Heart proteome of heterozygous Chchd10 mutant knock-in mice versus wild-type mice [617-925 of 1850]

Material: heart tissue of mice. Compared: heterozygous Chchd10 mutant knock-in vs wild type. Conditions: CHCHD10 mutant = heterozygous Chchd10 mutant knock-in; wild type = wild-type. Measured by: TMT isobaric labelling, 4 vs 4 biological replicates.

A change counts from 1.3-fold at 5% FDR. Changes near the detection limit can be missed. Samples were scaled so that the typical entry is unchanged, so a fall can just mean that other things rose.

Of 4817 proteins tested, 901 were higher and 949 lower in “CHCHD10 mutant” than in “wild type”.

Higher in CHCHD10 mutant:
* Ptpn6 Tyrosine-protein phosphatase non-receptor type 6: 1.7×, 4/4 agree
* Pon2 Serum paraoxonase/arylesterase 2: 1.7×, 4/4 agree
* Itgb5 Integrin beta-5: 1.6×, 4/4 agree
* Sparc SPARC: 1.6×, 4/4 agree
* Sec24d SEC24 homolog D, COPII coat complex component: 1.6×, 4/4 agree
* Bgn Biglycan: 1.6×, 4/4 agree
* Krt8 Keratin, type II cytoskeletal 8: 1.6×, 4/4 agree
* Rcc2 Protein RCC2: 1.6×, 4/4 agree
* Txn Thioredoxin: 1.6×, 4/4 agree
* Ctps2 CTP synthase 2: 1.6×, 4/4 agree
* Lamp1 Lysosome-associated membrane glycoprotein 1: 1.6×, 4/4 agree
* Wdr1 WD repeat-containing protein 1: 1.6×, 4/4 agree
* Nme1 Nucleoside diphosphate kinase A: 1.6×, 4/4 agree
* Rpl34 Large ribosomal subunit protein eL34: 1.6×, 4/4 agree
* Wdr18 WD repeat-containing protein 18: 1.6×, 4/4 agree
* Scfd1 Sec1 family domain-containing protein 1: 1.6×, 4/4 agree
* Eif4a1 Eukaryotic initiation factor 4A-I: 1.6×, 4/4 agree
* Pdlim2 PDZ and LIM domain protein 2: 1.6×, 4/4 agree
* Comtd1 Catechol O-methyltransferase domain-containing protein 1: 1.6×, 4/4 agree
* Alb Albumin: 1.6×, 4/4 agree
* Tbca Tubulin-specific chaperone A: 1.6×, 4/4 agree
* U2af1/U2af1l4 Splicing factor U2AF 35 kDa subunit: 1.6×, 4/4 agree
* Exosc6 Exosome complex component MTR3: 1.6×, 4/4 agree
* Tmed7 Transmembrane emp24 domain-containing protein 7: 1.6×, 4/4 agree
* Stip1 Stress-induced-phosphoprotein 1: 1.6×, 4/4 agree
* Anxa5 Annexin A5: 1.6×, 4/4 agree
* Naalad2 N-acetylated-alpha-linked acidic dipeptidase 2: 1.6×, 4/4 agree
* Rbbp4 Histone-binding protein RBBP4: 1.6×, 4/4 agree
* Commd1 COMM domain-containing protein 1: 1.6×, 4/4 agree
* Arpc4 Actin-related protein 2/3 complex subunit 4: 1.6×, 4/4 agree
* Wbp2 WW domain-binding protein 2: 1.6×, 4/4 agree
* Erh Enhancer of rudimentary homolog: 1.6×, 4/4 agree
* Pbdc1 Protein PBDC1: 1.6×, 4/4 agree
* Mical1 [F-actin]-monooxygenase MICAL1: 1.6×, 4/4 agree
* Siglec1 Sialoadhesin: 1.6×, 4/4 agree
* Selenof Selenoprotein F: 1.6×, 4/4 agree
* Ptgr3 Prostaglandin reductase-3: 1.6×, 4/4 agree
* Bola2 BolA-like protein 2: 1.6×, 4/4 agree
* Bag2 BAG family molecular chaperone regulator 2: 1.6×, 4/4 agree
* COA4 Cytochrome c oxidase assembly factor 4 homolog, mitochondrial: 1.6×, 4/4 agree
* Btf3l4 Transcription factor BTF3 homolog 4: 1.6×, 4/4 agree
* Rexo2 Oligoribonuclease, mitochondrial: 1.6×, 4/4 agree
* Fbln2 Fibulin-2: 1.6×, 4/4 agree
* Lmna Prelamin-A/C: 1.6×, 4/4 agree
* Itih5 Inter-alpha-trypsin inhibitor heavy chain H5: 1.6×, 4/4 agree
* Eef1akmt1 EEF1A lysine methyltransferase 1: 1.6×, 4/4 agree
* Set Protein SET: 1.6×, 4/4 agree
* Map1b Microtubule-associated protein 1B: 1.6×, 4/4 agree
* Gnpda1 Glucosamine-6-phosphate deaminase 1: 1.6×, 4/4 agree
* Ube2d2 Ubiquitin-conjugating enzyme E2 D2: 1.6×, 4/4 agree
* Slc3a2 Amino acid transporter heavy chain SLC3A2: 1.6×, 4/4 agree
* Sugt1 Protein SGT1 homolog: 1.6×, 4/4 agree
* Itgav Integrin alpha-V: 1.6×, 4/4 agree
* Clic1 Chloride intracellular channel protein 1: 1.6×, 4/4 agree
* Stab1 Stabilin-1: 1.6×, 4/4 agree
* Rpl17 Large ribosomal subunit protein uL22: 1.6×, 4/4 agree
* Rex1bd Required for excision 1-B domain-containing protein: 1.6×, 4/4 agree
* Naaa N-acylethanolamine-hydrolyzing acid amidase: 1.6×, 4/4 agree
* Cap1 Adenylyl cyclase-associated protein 1: 1.6×, 4/4 agree
* Snx6 Sorting nexin-6: 1.6×, 4/4 agree
* Lum Lumican: 1.6×, 4/4 agree
* Thsd7a Thrombospondin type-1 domain-containing protein 7A: 1.6×, 4/4 agree
* Acsf2 Medium-chain acyl-CoA ligase ACSF2, mitochondrial: 1.6×, 4/4 agree
* Rpl23 Large ribosomal subunit protein uL14: 1.6×, 4/4 agree
* Txndc12 Thioredoxin domain-containing protein 12: 1.6×, 4/4 agree
* Uchl3/Uchl4 Ubiquitin carboxyl-terminal hydrolase isozyme L3: 1.6×, 4/4 agree
* Coq8b Atypical kinase COQ8B, mitochondrial: 1.6×, 4/4 agree
* Ttll12 Tubulin--tyrosine ligase-like protein 12: 1.6×, 4/4 agree
* Eif2b1 Translation initiation factor eIF2B subunit alpha: 1.6×, 4/4 agree
* Ptms Parathymosin: 1.6×, 4/4 agree
* Gpd1 Glycerol-3-phosphate dehydrogenase [NAD(+)], cytoplasmic: 1.6×, 4/4 agree
* Rcn1 Reticulocalbin-1: 1.6×, 4/4 agree
* Rps12 Small ribosomal subunit protein eS12: 1.6×, 4/4 agree
* Me1 NADP-dependent malic enzyme: 1.6×, 4/4 agree
* Ybx1 Y-box-binding protein 1: 1.6×, 4/4 agree
* Psmg3 Proteasome assembly chaperone 3: 1.6×, 4/4 agree
* Rpl12 Large ribosomal subunit protein uL11: 1.6×, 4/4 agree
* Hnrnpab Heterogeneous nuclear ribonucleoprotein A/B: 1.6×, 4/4 agree
* Cdv3 Protein CDV3: 1.6×, 4/4 agree
* Cd180 CD180 antigen: 1.6×, 4/4 agree
* Cstb Cystatin-B: 1.6×, 4/4 agree
* Pgm1 Phosphoglucomutase-1: 1.6×, 4/4 agree
* S100a10 Protein S100-A10: 1.6×, 4/4 agree
* Snx2 Sorting nexin-2: 1.6×, 4/4 agree
* Sdf4 45 kDa calcium-binding protein: 1.6×, 4/4 agree
* Cybb NADPH oxidase 2: 1.6×, 4/4 agree
* Actr3 Actin-related protein 3: 1.6×, 4/4 agree
* Rplp2 Large ribosomal subunit protein P2: 1.6×, 4/4 agree
* Hcls1 Hematopoietic lineage cell-specific protein: 1.6×, 4/4 agree
* Uso1 General vesicular transport factor p115: 1.6×, 4/4 agree
* Eif2b2 Translation initiation factor eIF2B subunit beta: 1.6×, 4/4 agree
* Gsto1 Glutathione S-transferase omega-1: 1.6×, 4/4 agree
* Rtcb RNA-splicing ligase RtcB homolog: 1.6×, 4/4 agree
* Rpl32 Large ribosomal subunit protein eL32: 1.6×, 4/4 agree
* Cryz Quinone oxidoreductase: 1.6×, 4/4 agree
* Gpi Glucose-6-phosphate isomerase: 1.6×, 4/4 agree
* Ulk3 Serine/threonine-protein kinase ULK3: 1.6×, 4/4 agree
* Rab3d Ras-related protein Rab-3D: 1.6×, 4/4 agree
* Cltc Clathrin heavy chain 1: 1.5×, 4/4 agree
* Mydgf Myeloid-derived growth factor: 1.5×, 4/4 agree
* Ivns1abp Influenza virus NS1A-binding protein homolog: 1.5×, 4/4 agree
* Hnrnpa3 Heterogeneous nuclear ribonucleoprotein A3: 1.5×, 4/4 agree
* Hspa1a/Hspa1b Heat shock 70 kDa protein 1A: 1.5×, 4/4 agree
* Aida Axin interactor, dorsalization-associated protein: 1.5×, 4/4 agree
* Arpc3 Actin-related protein 2/3 complex subunit 3: 1.5×, 4/4 agree
* Rpl8 Large ribosomal subunit protein uL2: 1.5×, 4/4 agree
* Nkiras2 NF-kappa-B inhibitor-interacting Ras-like protein 2: 1.5×, 4/4 agree
* Vcp Transitional endoplasmic reticulum ATPase: 1.5×, 4/4 agree
* Hsp90b1 Endoplasmin: 1.5×, 4/4 agree
* Slc1a5 Amino acid transporter: 1.5×, 4/4 agree
* Ckap4 Cytoskeleton-associated protein 4: 1.5×, 4/4 agree
* Mknk1 MAP kinase-interacting serine/threonine-protein kinase 1: 1.5×, 4/4 agree
* Pmpcb Mitochondrial-processing peptidase subunit beta: 1.5×, 4/4 agree
* Gnl3 Guanine nucleotide-binding protein-like 3: 1.5×, 4/4 agree
* Trappc3 Trafficking protein particle complex subunit 3: 1.5×, 4/4 agree
* Dnajb4 DnaJ homolog subfamily B member 4: 1.5×, 4/4 agree
* Eif2s1 Eukaryotic translation initiation factor 2 subunit 1: 1.5×, 4/4 agree
* Ecm1 Extracellular matrix protein 1: 1.5×, 4/4 agree
* Pdap1 28 kDa heat- and acid-stable phosphoprotein: 1.5×, 4/4 agree
* Eif2b5 Translation initiation factor eIF2B subunit epsilon: 1.5×, 4/4 agree
* Pawr PRKC apoptosis WT1 regulator protein: 1.5×, 4/4 agree
* Dynll1 Dynein light chain 1, cytoplasmic: 1.5×, 4/4 agree
* Ifit1 Antiviral innate immune response effector IFIT1: 1.5×, 4/4 agree
* Fgd5 FYVE, RhoGEF and PH domain-containing protein 5: 1.5×, 4/4 agree
* Crk Adapter molecule crk: 1.5×, 4/4 agree
* S100a4 Protein S100-A4: 1.5×, 4/4 agree
* Snx8 Sorting nexin-8: 1.5×, 4/4 agree
* Tsn Translin: 1.5×, 4/4 agree
* Aldh16a1 Aldehyde dehydrogenase family 16 member A1: 1.5×, 4/4 agree
* Snap29 Synaptosomal-associated protein 29: 1.5×, 4/4 agree
* Nme3 Nucleoside diphosphate kinase 3: 1.5×, 4/4 agree
* Fkbp7 Peptidyl-prolyl cis-trans isomerase FKBP7: 1.5×, 4/4 agree
* Crlf3 Cytokine receptor-like factor 3: 1.5×, 4/4 agree
* Capza1 F-actin-capping protein subunit alpha-1: 1.5×, 4/4 agree
* Wdr12 Ribosome biogenesis protein WDR12: 1.5×, 4/4 agree
* Ptgis Prostacyclin synthase: 1.5×, 4/4 agree
* Nol3 Nucleolar protein 3: 1.5×, 4/4 agree
* Rpl31 Large ribosomal subunit protein eL31: 1.5×, 4/4 agree
* Tep1 Telomerase protein component 1: 1.5×, 4/4 agree
* Cndp2 Cytosolic non-specific dipeptidase: 1.5×, 4/4 agree
* Atp6v1h V-type proton ATPase subunit H: 1.5×, 4/4 agree
* Chmp1a Charged multivesicular body protein 1a: 1.5×, 4/4 agree
* Paics Bifunctional phosphoribosylaminoimidazole carboxylase/phosphoribosylaminoimidazole succinocarboxamide synthetase: 1.5×, 4/4 agree
* Entpd1 Ectonucleoside triphosphate diphosphohydrolase 1: 1.5×, 4/4 agree
* Clta Clathrin light chain: 1.5×, 4/4 agree
* Gatd1 Glutamine amidotransferase-like class 1 domain-containing protein 1: 1.5×, 4/4 agree
* Rpl6 Large ribosomal subunit protein eL6: 1.5×, 4/4 agree
* Eef1e1 Eukaryotic translation elongation factor 1 epsilon-1: 1.5×, 4/4 agree
* Psmb10 Proteasome subunit beta type-10: 1.5×, 4/4 agree
* Apbb1ip Amyloid beta A4 precursor protein-binding family B member 1-interacting protein: 1.5×, 4/4 agree
* Paip2 Polyadenylate-binding protein-interacting protein 2: 1.5×, 4/4 agree
* Cd34 Hematopoietic progenitor cell antigen CD34: 1.5×, 4/4 agree
* Ctsl Procathepsin L: 1.5×, 4/4 agree
* Nexn Nexilin: 1.5×, 4/4 agree

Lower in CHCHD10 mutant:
* Palmd Palmdelphin: 1.8×, 4/4 agree
* Alkbh7 Alpha-ketoglutarate-dependent dioxygenase alkB homolog 7, mitochondrial: 1.8×, 4/4 agree
* Gbp9 Guanylate-binding protein 9: 1.8×, 4/4 agree
* Eepd1 Endonuclease/exonuclease/phosphatase family domain-containing protein 1: 1.8×, 4/4 agree
* Cdh13 Cadherin-13: 1.8×, 4/4 agree
* Aldh4a1 Delta-1-pyrroline-5-carboxylate dehydrogenase, mitochondrial: 1.8×, 4/4 agree
* Hopx Homeodomain-only protein: 1.8×, 4/4 agree
* Sptbn4 Spectrin beta chain: 1.8×, 4/4 agree
* Tmem126a Transmembrane protein 126A: 1.8×, 4/4 agree
* Tmem126b Complex I assembly factor TMEM126B, mitochondrial: 1.8×, 4/4 agree
* Uqcc4 Ubiquinol-cytochrome c reductase complex assembly factor 4: 1.8×, 4/4 agree
* Gnb3 Guanine nucleotide-binding protein G(I)/G(S)/G(T) subunit beta-3: 1.8×, 4/4 agree
* Ctnnal1 Alpha-catulin: 1.8×, 4/4 agree
* Tomm5 Mitochondrial import receptor subunit TOM5 homolog: 1.8×, 4/4 agree
* Kgd4 Alpha-ketoglutarate dehydrogenase component 4: 1.8×, 4/4 agree
* Trim72 Tripartite motif-containing protein 72: 1.8×, 4/4 agree
* Kyat1 Kynurenine--oxoglutarate transaminase 1: 1.8×, 4/4 agree
* Scn5a Sodium channel protein type 5 subunit alpha: 1.8×, 4/4 agree
* Rabif Guanine nucleotide exchange factor MSS4: 1.8×, 4/4 agree
* Acacb Acetyl-CoA carboxylase 2: 1.8×, 4/4 agree
* Pde4b Phosphodiesterase: 1.8×, 4/4 agree
* Vdac1 Non-selective voltage-gated ion channel VDAC1: 1.8×, 4/4 agree
* Igf2bp3 Insulin-like growth factor 2 mRNA-binding protein 3: 1.8×, 4/4 agree
* Ogdhl 2-oxoglutarate dehydrogenase-like, mitochondrial: 1.8×, 4/4 agree
* Nt5c1a Cytosolic 5'-nucleotidase 1A: 1.8×, 4/4 agree
* Iba57 Iron-sulfur cluster assembly factor IBA57, mitochondrial: 1.8×, 4/4 agree
* Ckmt2 Creatine kinase S-type, mitochondrial: 1.8×, 4/4 agree
* Opa1 Dynamin-like GTPase OPA1, mitochondrial: 1.8×, 4/4 agree
* Use1 Vesicle transport protein USE1: 1.8×, 4/4 agree
* Myom2 Myomesin 2: 1.7×, 4/4 agree
* Slit2 Slit homolog 2 protein: 1.7×, 4/4 agree
* Slc25a35 Solute carrier family 25 member 35: 1.7×, 4/4 agree
* Luc7l3 Luc7-like protein 3: 1.7×, 4/4 agree
* Echdc3 Enoyl-CoA hydratase domain-containing protein 3, mitochondrial: 1.7×, 4/4 agree
* Mrps14 Small ribosomal subunit protein uS14m: 1.7×, 4/4 agree
* Ndufv2 NADH dehydrogenase [ubiquinone] flavoprotein 2, mitochondrial: 1.7×, 4/4 agree
* Nrgn Neurogranin: 1.7×, 4/4 agree
* Prodh Proline dehydrogenase 1, mitochondrial: 1.7×, 4/4 agree
* Pglyrp2 N-acetylmuramoyl-L-alanine amidase: 1.7×, 4/4 agree
* Jchain Immunoglobulin J chain: 1.7×, 4/4 agree
* Letm1 Mitochondrial proton/calcium exchanger protein: 1.7×, 4/4 agree
* Parl Presenilin-associated rhomboid-like protein, mitochondrial: 1.7×, 4/4 agree
* Dtna Dystrobrevin alpha: 1.7×, 4/4 agree
* Acads Short-chain specific acyl-CoA dehydrogenase, mitochondrial: 1.7×, 4/4 agree
* Pam16 Mitochondrial import inner membrane translocase subunit TIM16: 1.7×, 4/4 agree
* Heatr5b HEAT repeat-containing protein 5B: 1.7×, 4/4 agree
* Cpt1b Carnitine O-palmitoyltransferase 1, muscle isoform: 1.7×, 4/4 agree
* Slc25a46 Mitochondrial outer membrane protein SLC25A46: 1.7×, 4/4 agree
* Echs1 Enoyl-CoA hydratase, mitochondrial: 1.7×, 4/4 agree
* TCAIM T-cell activation inhibitor, mitochondrial: 1.7×, 4/4 agree
* Pank4 4'-phosphopantetheine phosphatase: 1.7×, 4/4 agree
* Pck1 Phosphoenolpyruvate carboxykinase, cytosolic [GTP]: 1.7×, 4/4 agree
* Rnf2 E3 ubiquitin-protein ligase RING2: 1.7×, 4/4 agree
* Rab24 Ras-related protein Rab-24: 1.7×, 4/4 agree
* Ptges2 Prostaglandin E synthase 2: 1.7×, 4/4 agree
* Tubb4a Tubulin beta-4A chain: 1.7×, 4/4 agree
* Mrpl14 Large ribosomal subunit protein uL14m: 1.7×, 4/4 agree
* Ncbp2as2 Ncbp2 antisense 2 (head to head): 1.7×, 4/4 agree
* Fhip1a FHF complex subunit HOOK-interacting protein 1A: 1.7×, 4/4 agree
* Rab3ip Rab-3A-interacting protein: 1.7×, 4/4 agree
* Diras2 GTP-binding protein Di-Ras2: 1.7×, 4/4 agree
* Ndufv3 NADH:ubiquinone oxidoreductase core subunit V3: 1.7×, 4/4 agree
* Ehhadh Peroxisomal bifunctional enzyme: 1.7×, 4/4 agree
* Myh14 Myosin-14: 1.7×, 4/4 agree
* Oga Protein O-GlcNAcase: 1.7×, 4/4 agree
* Cisd1 CDGSH iron-sulfur domain-containing protein 1: 1.7×, 4/4 agree
* Cldn11 Claudin-11: 1.7×, 4/4 agree
* Camk2a Calcium/calmodulin-dependent protein kinase type II subunit alpha: 1.7×, 4/4 agree
* Plrg1 Pleiotropic regulator 1: 1.7×, 4/4 agree
* Syne2 Nesprin-2: 1.7×, 4/4 agree
* Rbm19 Probable RNA-binding protein 19: 1.7×, 4/4 agree
* Mrps24 Small ribosomal subunit protein uS3m: 1.7×, 4/4 agree
* Vps13d Vacuolar protein sorting 13D: 1.7×, 4/4 agree
* Tufm Elongation factor Tu, mitochondrial: 1.7×, 4/4 agree
* Mical3 [F-actin]-monooxygenase MICAL3: 1.7×, 4/4 agree
* Dph2 2-(3-amino-3-carboxypropyl)histidine synthase subunit 2: 1.7×, 4/4 agree
* Gbp6 Guanylate-binding protein 6: 1.7×, 4/4 agree
* Micos10 MICOS complex subunit Mic10: 1.7×, 4/4 agree
* Perm1 PGC-1 and ERR-induced regulator in muscle protein 1: 1.7×, 4/4 agree
* Sdhaf1 Succinate dehydrogenase assembly factor 1, mitochondrial: 1.7×, 4/4 agree
* Omg Oligodendrocyte-myelin glycoprotein: 1.7×, 4/4 agree
* Gys1 Glycogen [starch] synthase, muscle: 1.7×, 4/4 agree
* Mpv17 Mitochondrial inner membrane protein Mpv17: 1.7×, 4/4 agree
* Dnajc19 Mitochondrial import inner membrane translocase subunit TIM14: 1.7×, 4/4 agree
* Tmod4 Tropomodulin-4: 1.7×, 4/4 agree
* Acadsb Short/branched chain specific acyl-CoA dehydrogenase, mitochondrial: 1.7×, 4/4 agree
* Triobp TRIO and F-actin-binding protein: 1.7×, 4/4 agree
* Apoa1 Apolipoprotein A-I: 1.7×, 4/4 agree
* Iigp1 Interferon-inducible GTPase 1: 1.7×, 4/4 agree
* Plcb4 Phosphoinositide phospholipase C: 1.7×, 4/4 agree
* Cox7a2l Cytochrome c oxidase subunit 7A2-like, mitochondrial: 1.7×, 4/4 agree
* Mul1 Mitochondrial ubiquitin ligase activator of NFKB 1: 1.7×, 4/4 agree
* Iglv1 Ig lambda-1 chain V region: 1.7×, 4/4 agree
* Dcakd Dephospho-CoA kinase domain-containing protein: 1.7×, 4/4 agree
* Gtf3c6 General transcription factor 3C polypeptide 6: 1.7×, 4/4 agree
* Cdk2/Cdk3 Cyclin-dependent kinase 2: 1.7×, 4/4 agree
* CEFIP Cardiac-enriched FHL2-interacting protein: 1.7×, 4/4 agree
* Rdh14 Retinol dehydrogenase 14: 1.7×, 4/4 agree
* Agpat2 1-acyl-sn-glycerol-3-phosphate acyltransferase beta: 1.7×, 4/4 agree
* Otud4 OTU domain-containing protein 4: 1.7×, 4/4 agree
* Pdpk1 3-phosphoinositide-dependent protein kinase 1: 1.7×, 4/4 agree
* Pgam2 Phosphoglycerate mutase 2: 1.7×, 4/4 agree
* Mavs Mitochondrial antiviral-signaling protein: 1.7×, 4/4 agree
* Tmx2 Thioredoxin-related transmembrane protein 2: 1.7×, 4/4 agree
* Apoc4 Apolipoprotein C-IV: 1.7×, 4/4 agree
* Rnf220 E3 ubiquitin-protein ligase Rnf220: 1.7×, 4/4 agree
* Dmac2l ATP synthase subunit s, mitochondrial: 1.7×, 4/4 agree
* Arfgef2 Brefeldin A-inhibited guanine nucleotide-exchange protein 2: 1.7×, 4/4 agree
* Pyurf Protein preY, mitochondrial: 1.7×, 4/4 agree
* Dhrs7c Dehydrogenase/reductase SDR family member 7C: 1.7×, 4/4 agree
* Zzef1 Zinc finger ZZ-type and EF-hand domain-containing protein 1: 1.7×, 4/4 agree
* Dffa DNA fragmentation factor subunit alpha: 1.6×, 4/4 agree
* Plec Plectin: 1.6×, 4/4 agree
* Phb1 Prohibitin 1: 1.6×, 4/4 agree
* Retreg1 Reticulophagy regulator 1: 1.6×, 4/4 agree
* Reep5 Receptor expression-enhancing protein 5: 1.6×, 4/4 agree
* Tnnc1 Troponin C, slow skeletal and cardiac muscles: 1.6×, 4/4 agree
* Tmtc3 Protein O-mannosyl-transferase TMTC3: 1.6×, 4/4 agree
* Exog Nuclease EXOG, mitochondrial: 1.6×, 4/4 agree
* Ppp2r3d Serine/threonine-protein phosphatase 2A regulatory subunit B'' subunit delta: 1.6×, 4/4 agree
* Mmp2 72 kDa type IV collagenase: 1.6×, 4/4 agree
* Ccdc51 Mitochondrial potassium channel: 1.6×, 4/4 agree
* Lpl Lipoprotein lipase: 1.6×, 4/4 agree
* Th Tyrosine 3-monooxygenase: 1.6×, 4/4 agree
* Tars3 Threonine--tRNA ligase 2, cytoplasmic: 1.6×, 4/4 agree
* Clip1 CAP-Gly domain-containing linker protein 1: 1.6×, 4/4 agree
* Selenbp1/Selenbp2 Methanethiol oxidase: 1.6×, 4/4 agree
* Brd3 Bromodomain-containing protein 3: 1.6×, 4/4 agree
* Camkv CaM kinase-like vesicle-associated protein: 1.6×, 4/4 agree
* Arhgef2 Rho guanine nucleotide exchange factor 2: 1.6×, 4/4 agree
* Stat5a Signal transducer and activator of transcription 5A: 1.6×, 4/4 agree
* Maip1 m-AAA protease-interacting protein 1, mitochondrial: 1.6×, 4/4 agree
* Ecsit Evolutionarily conserved signaling intermediate in Toll pathway, mitochondrial: 1.6×, 4/4 agree
* Bri3bp BRI3-binding protein: 1.6×, 4/4 agree
* Slc14a1 Urea transporter 1: 1.6×, 4/4 agree
* Mcu Calcium uniporter protein, mitochondrial: 1.6×, 4/4 agree
* Lmf1 Lipase maturation factor 1: 1.6×, 4/4 agree
* Trim55 Tripartite motif-containing 55: 1.6×, 4/4 agree
* Btbd1 BTB/POZ domain-containing protein 1: 1.6×, 4/4 agree
* Sh3gl3 Endophilin-A3: 1.6×, 4/4 agree
* Cnrip1 CB1 cannabinoid receptor-interacting protein 1: 1.6×, 4/4 agree
* Smim26 Gene model 561, (NCBI): 1.6×, 4/4 agree
* Spryd4 SPRY domain-containing protein 4: 1.6×, 4/4 agree
* Pik3r4 Phosphoinositide 3-kinase regulatory subunit 4: 1.6×, 4/4 agree
* Tfam Transcription factor A, mitochondrial: 1.6×, 4/4 agree
* Synpo2 Synaptopodin-2: 1.6×, 4/4 agree
* Afap1l1 Actin filament-associated protein 1-like 1: 1.6×, 4/4 agree
* Osgepl1 tRNA N6-adenosine threonylcarbamoyltransferase, mitochondrial: 1.6×, 4/4 agree
* Tnnt2 Troponin T, cardiac muscle: 1.6×, 4/4 agree
* Fars2 Phenylalanine--tRNA ligase, mitochondrial: 1.6×, 4/4 agree
* Dnajb5 DnaJ homolog subfamily B member 5: 1.6×, 4/4 agree
* Ckm Creatine kinase M-type: 1.6×, 4/4 agree
* Rmdn3 Regulator of microtubule dynamics protein 3: 1.6×, 4/4 agree
* Slc16a1 Monocarboxylate transporter 1: 1.6×, 4/4 agree
* Wipf3 WAS/WASL-interacting protein family member 3: 1.6×, 4/4 agree